Glycosyltransferase 8 domain-containing protein 1 (GLT8D1) in Homo sapiens [Q68CQ7] (entries 1 to 208 of 416)

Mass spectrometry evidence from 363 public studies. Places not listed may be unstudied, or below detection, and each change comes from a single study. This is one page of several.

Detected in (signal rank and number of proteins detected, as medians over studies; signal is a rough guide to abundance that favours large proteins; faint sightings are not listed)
* bone marrow plasma cells [#870 of 3900 (1 study)]
* AsPC-1 cells [#1400 of 6700 (1 study)]
* placenta barrier model [#1600 of 7000 (1 study)]
* fibroblasts (Homo sapiens with Murine respirovirus) [#1800 of 7300 (1 study)]
* testis [#1700 of 5700 (1 study)]
* proximal tubular epithelial cells [#1800 of 6400 (1 study)]
* fibroblasts [#1900 of 6800 (5 studies, 1400 to 3400)]
* bone marrow mesenchymal stem cells [#1800 of 5500 (2 studies)]
* hTERT-BJ-5ta fibroblasts [#1200 of 2300 (1 study)]
* HFFF-TERT fibroblasts (Homo sapiens with human cytomegalovirus) [#1900 of 5800 (1 study)]
* osteoblasts [#2100 of 7100 (1 study)]
* dermal fibroblasts [#1900 of 5700 (8 studies, middle half 1600 to 2300)]
* induced hepatocytes [#2000 of 5900 (1 study)]
* SW1463 cells [#2400 of 8600 (1 study)]
* iPSC-derived endothelial cells [#2200 of 6700 (1 study)]
* NCI-H929 cells [#2500 of 8500 (1 study)]
* NCI-H660 cells [#2600 of 9500 (1 study)]
* BT-549 cells [#2300 of 7000 (3 studies, 2000 to 2700)]
* bone marrow stromal stem cells [#1700 of 3700 (1 study)]
* prostate cancer organoids [#2400 of 7100 (1 study)]
* HMC3 cells [#2500 of 8100 (2 studies, 1500 to 3500)]
* liver sinusoidal endothelial cells [#2400 of 6800 (1 study)]
* bile duct [#2000 of 4600 (1 study)]
* mesenchymal stem cells [#2400 of 6800 (3 studies, 1600 to 3700)]
* T47D cells [#2300 of 5900 (3 studies, 1900 to 3300)]
* skin fibroblasts [#2200 of 5000 (4 studies, 1400 to 4700)]
* hepatic stellate cells [#2500 of 6400 (1 study)]
* NCI-H292 cells [#2400 of 6000 (1 study)]
* ARPE-19 cells [#2900 of 8300 (1 study)]
* glioblastoma cells [#3000 of 8700 (2 studies, 2700 to 3200)]
* cholangiocytes [#2800 of 7500 (1 study)]
* craniopharyngioma [#1900 of 3600 (1 study)]
* NCH82 cells [#1700 of 2600 (1 study)]
* myospheres [#1600 of 2500 (1 study)]
* PSN1 cells [#3100 of 8900 (1 study)]
* myotubes [#2000 of 3700 (2 studies, 690 to 3300)]
* OVCAR-8 cells [#2600 of 6000 (1 study)]
* differentiated neurons [#1900 of 3200 (1 study)]
* TIG-3 cells [#2800 of 6700 (1 study)]
* AML cells [#2700 of 6200 (2 studies, 2400 to 3100)]
* HepG2 cells [#3000 of 7200 (15 studies, middle half 2100 to 3500)]
* MRC-5 cells [#2800 of 5900 (1 study)]
* pericytes [#2900 of 6500 (1 study)]
* MRC-5 cells (Homo sapiens with Simian adenovirus Y25 with Severe acute respiratory syndrome coronavirus 2) [#2800 of 5900 (1 study)]
* BJ-5ta cells [#2900 of 6400 (1 study)]
* HFFF2 cells [#3000 of 6700 (1 study)]
* SNU-423 cells [#3000 of 6600 (1 study)]
* IMR-90 cells [#3100 of 7500 (1 study)]
* PC-3 cells [#3100 of 7200 (4 studies, 2600 to 4700)]
* mesangial cells [#3000 of 6800 (1 study)]
* LX-2 cells [#3100 of 7300 (2 studies, 2200 to 4100)]
* HT-29 cells [#3600 of 9400 (2 studies, 3100 to 4000)]
* skeletal muscle myotubes [#2200 of 3600 (1 study)]
* T-REx-293 cells [#3500 of 8900 (1 study)]
* cancer-associated fibroblasts [#3000 of 6700 (2 studies, 2500 to 3600)]
* HLE-B3 cells [#2500 of 4600 (1 study)]
* TEX cells [#3100 of 6800 (1 study)]
* sperm [#2700 of 5000 (4 studies, 2400 to 3200)]
* GAMG cells [#3100 of 6600 (1 study)]
* OCI-Ly1 cells [#3400 of 7900 (1 study)]
* MCF7 and T47D cells [#3300 of 7400 (1 study)]
* HFFF-TERT fibroblasts (Homo sapiens with Vaccinia virus) [#3200 of 6900 (2 studies, 3000 to 3400)]
* Flp-In T-REx 293 cells [#3500 of 8300 (1 study)]
* dermal microvascular endothelial cells [#3100 of 6700 (2 studies, 2800 to 3400)]
* pericytes (Homo sapiens with Human immunodeficiency virus 1 with Severe acute respiratory syndrome coronavirus 2) [#3200 of 6500 (1 study)]
* coronary artery endothelial cells [#2700 of 4800 (1 study)]
* HFF-1 cells [#3300 of 7200 (2 studies, 2600 to 4100)]
* iPSC-derived cardiomyocytes [#3700 of 8800 (2 studies, 1500 to 5900)]
* pericytes (Homo sapiens with Severe acute respiratory syndrome coronavirus 2) [#3200 of 6500 (1 study)]
* A1847 cells [#2600 of 4400 (1 study)]
* kidney tubular epithelial cells [#3800 of 9200 (1 study)]
* coronary artery smooth muscle cells [#2300 of 3400 (1 study)]
* SK-MEL-147 cells [#3600 of 8000 (1 study)]
* lentoid bodies [#3800 of 8700 (1 study)]
* HUVEC [#3700 of 8500 (3 studies, 3600 to 3900)]
* HFFF-TERT fibroblasts [#3400 of 6900 (2 studies, 3200 to 3600)]
* C3A cells [#2400 of 3400 (1 study)]
* HFFF-TERT fibroblasts (Homo sapiens with Human betaherpesvirus 5) [#3400 of 7000 (2 studies, 2400 to 4500)]
* NCI-H1568 cells [#3500 of 7200 (1 study)]
* neural progenitor cells [#3100 of 5700 (1 study)]
* MFM223 and MDA-MB-231 cells [#3500 of 6900 (1 study)]
* articular chondrocytes [#3500 of 7200 (1 study)]
* tumor pericytes [#3100 of 5600 (1 study)]
* liver endothelial cells [#3800 of 8400 (1 study)]
* bone marrow mesenchymal stromal cells [#2900 of 4800 (2 studies, 2400 to 3400)]
* NCI-H1975 cells [#3700 of 7900 (1 study)]
* CD4+ T cells [#3700 of 7700 (2 studies, 2000 to 5400)]
* JJN-3 cells [#3900 of 8400 (1 study)]
* endothelial colony forming cells [#3800 of 8300 (1 study)]
* UM-UC-3 cells [#3000 of 5200 (1 study)]
* temporal artery [#2700 of 4200 (1 study)]
* gingival fibroblasts (Homo sapiens with Human alphaherpesvirus 1) [#3000 of 5200 (1 study)]
* MCF7 cells [#3700 of 7800 (11 studies, middle half 3500 to 4500)]
* LNCaP cells [#3400 of 6600 (3 studies, 3400 to 6000)]
* retinal pigment epithelium [#3600 of 7100 (1 study)]
* bladder cancer cell lines [#3000 of 4900 (1 study)]
* cultured adipocytes [#3300 of 6000 (1 study)]
* hepatocytes [#3100 of 5100 (1 study)]
* iPSC-derived dopaminergic neurons [#4000 of 8800 (1 study)]
* blood outgrowth endothelial cells [#4000 of 8300 (1 study)]
* cardiac fibroblasts [#2700 of 3900 (1 study)]
* hTERT RPE-1 cells [#3900 of 7800 (2 studies, 2800 to 4900)]
* iPSC-derived neuronal cells [#3800 of 7600 (1 study)]
* astrocytes [#3300 of 5600 (1 study)]
* VCaP cells [#3500 of 6300 (2 studies, 3400 to 3600)]
* kidney [#3500 of 6400 (1 study)]
* jejunal enteroids [#3600 of 6700 (1 study)]
* iPSC-derived midbrain progenitor cells [#3600 of 6700 (1 study)]
* pancreatic cancer cells [#3700 of 7000 (2 studies, 2200 to 5200)]
* DKFZ-BT66 cells [#3400 of 5700 (1 study)]
* Hs 578T cells [#3300 of 5600 (2 studies, 3200 to 3400)]
* MV4-11 cells [#4000 of 8100 (2 studies, 3000 to 5000)]
* breast tumor [#3000 of 4600 (1 study)]
* GP2d cells [#3600 of 6700 (1 study)]
* K029A cells [#3600 of 6600 (1 study)]
* neural stem cells [#4100 of 8400 (2 studies, 3500 to 4700)]
* Ewing sarcoma cells [#3800 of 7300 (1 study)]
* skin tumor [#3600 of 6500 (1 study)]
* double-positive cells [#3400 of 5800 (1 study)]
* brain endothelial cells [#4100 of 8500 (1 study)]
* umbilical vein endothelial cells [#3400 of 5900 (3 studies, 2400 to 3600)]
* U2OS cells [#4200 of 8700 (3 studies, 3900 to 6300)]
* neurons [#3400 of 5800 (1 study)]
* LM3 cells [#3300 of 5300 (1 study)]
* differentiated neural progenitor cells [#3500 of 5900 (1 study)]
* foreskin fibroblasts [#3900 of 7200 (1 study)]
* pancreatic islets [#3800 of 6900 (1 study)]
* OVSAHO cells [#3300 of 5000 (1 study)]
* iPSC-derived midbrain dopaminergic neurons [#3800 of 6800 (2 studies, 3000 to 4600)]
* HCT-15 cells [#3400 of 5400 (1 study)]
* SEM cells [#4200 of 8100 (1 study)]
* iPSC-derived astrocytes [#3900 of 6900 (2 studies, 3400 to 4400)]
* aortic endothelial cells [#4300 of 8600 (1 study)]
* osteosarcoma cells [#3900 of 7100 (1 study)]
* urothelial cells [#4100 of 7500 (1 study)]
* embryoid bodies [#4600 of 9500 (1 study)]
* astrocytes (Homo sapiens with Severe acute respiratory syndrome coronavirus 2) [#3500 of 5600 (1 study)]
* astrocytes (Homo sapiens with Human immunodeficiency virus 1 with Severe acute respiratory syndrome coronavirus 2) [#3500 of 5600 (1 study)]
* glioma stem cells [#3900 of 7000 (3 studies, 2200 to 6300)]
* COR-L24 cells [#4300 of 8500 (1 study)]
* renal proximal tubular epithelial cells [#4100 of 7500 (1 study)]
* HCCLM3 cells [#3600 of 5800 (1 study)]
* SW480 cells [#4400 of 8800 (2 studies, 4100 to 4800)]
* HEK293T cells [#4100 of 7600 (7 studies, 2900 to 6000)]
* renal proximal tubular epithelial cells (Homo sapiens with BK polyomavirus) [#4100 of 7500 (1 study)]
* 1321N1 cells [#4900 of 11000 (1 study)]
* T24 cells [#4200 of 7700 (2 studies, 3300 to 5100)]
* MDA-MB-468 cells [#4500 of 8800 (2 studies, 4000 to 5000)]
* breast [#4100 of 7300 (1 study)]
* SK-MEL-28 cells [#5000 of 11000 (1 study)]
* RKO cells [#3700 of 5900 (1 study)]
* NALM-6 cells [#4400 of 8100 (1 study)]
* urothelial cells (Homo sapiens with BK polyomavirus) [#4200 of 7500 (1 study)]
* A375R cells [#3600 of 5600 (1 study)]
* lung endothelial cells [#4500 of 8500 (1 study)]
* LPS141 cells [#4400 of 8200 (1 study)]
* intestinal organoid monolayers (Homo sapiens with microbial community) [#3900 of 6300 (1 study)]
* BT-474 cells [#4200 of 7300 (2 studies, 2800 to 5500)]
* fibroblasts (Homo sapiens with human cytomegalovirus) [#4000 of 6600 (1 study)]
* OPM-2 cells [#4400 of 8100 (1 study)]
* HAP1 cells [#4200 of 7200 (8 studies, middle half 3200 to 4400)]
* VL-17A cells [#3800 of 6100 (1 study)]
* A549-hACE2 cells [#4000 of 6700 (1 study)]
* cardiac endothelial cells [#4500 of 8400 (1 study)]
* 1BR3-hTERT cells [#4200 of 7400 (1 study)]
* cultured cancer cells [#4500 of 8300 (1 study)]
* Hep3B2.1-7 cells [#4000 of 6600 (1 study)]
* LS1034 cells [#4400 of 7900 (1 study)]
* HT-1080 cells [#4500 of 8200 (1 study)]
* liver spheroids [#3800 of 5900 (1 study)]
* kidney endothelial cells [#4600 of 8500 (1 study)]
* DU145 cells [#3900 of 6200 (2 studies, 3700 to 4100)]
* telencephalic organoids [#3800 of 5900 (1 study)]
* A549 cells [#4400 of 7700 (8 studies, middle half 4300 to 5100)]
* HEK293 cells [#4500 of 8100 (9 studies, middle half 4000 to 4800)]
* liver [#3800 of 5800 (4 studies, 1700 to 4700)]
* A549-hACE2 cells (Homo sapiens with Severe acute respiratory syndrome coronavirus 2) [#4100 of 6700 (1 study)]
* OECM-1 cells [#4100 of 6700 (1 study)]
* A375 cells [#4100 of 6800 (7 studies, 3000 to 5200)]
* SUM159PT cells [#4200 of 6800 (2 studies, 3600 to 4700)]
* Huh7 cells [#4400 of 7800 (6 studies, 2400 to 6000)]
* SH-SY5Y cells [#4800 of 8900 (6 studies, 3300 to 6000)]
* MDA-MB-231 cells [#4300 of 7300 (6 studies, 3700 to 5600)]
* KM12SM cells [#4200 of 6700 (1 study)]
* RD cells [#4500 of 7700 (2 studies, 3300 to 5700)]
* synovial membrane [#4300 of 7000 (1 study)]
* NB1 cells [#4700 of 8300 (2 studies, 4100 to 5300)]
* colorectal cancer organoids [#4100 of 6300 (2 studies, 4000 to 4300)]
* MIA PaCa-2 cells [#4600 of 7700 (2 studies, 4400 to 4700)]
* fibroblasts (Homo sapiens with Human betaherpesvirus 5) [#4300 of 6900 (1 study)]
* KM12C cells [#4300 of 6800 (1 study)]
* brain [#4200 of 6300 (1 study)]
* jejunal mucosa [#4200 of 6400 (1 study)]
* induced pluripotent stem cells [#4700 of 7800 (5 studies, 4100 to 5300)]
* RC-K8 cells [#4700 of 7800 (1 study)]
* OV231 cells [#4500 of 7200 (1 study)]
* MelJuSo cells [#4300 of 6700 (1 study)]
* NCI-H2030 cells [#4700 of 7900 (1 study)]
* patient-derived tumoroids [#4300 of 6600 (1 study)]
* monocyte-derived macrophages [#4300 of 6300 (2 studies, 4000 to 4600)]
* giant cell tumor of bone cells [#4600 of 7000 (1 study)]
* A431 cells [#4900 of 7900 (1 study)]
* HCT116 cells [#5000 of 8400 (4 studies, 3600 to 5700)]
* embryonic stem cells [#5200 of 9000 (3 studies, 4400 to 5900)]
* gastric cancer cell lines [#4800 of 7500 (1 study)]
* A549-ACE2 cells [#4400 of 6300 (1 study)]
* Flp-In 293 cells [#4900 of 7700 (1 study)]
* pancreatic tumor [#5100 of 8200 (2 studies, 4900 to 5300)]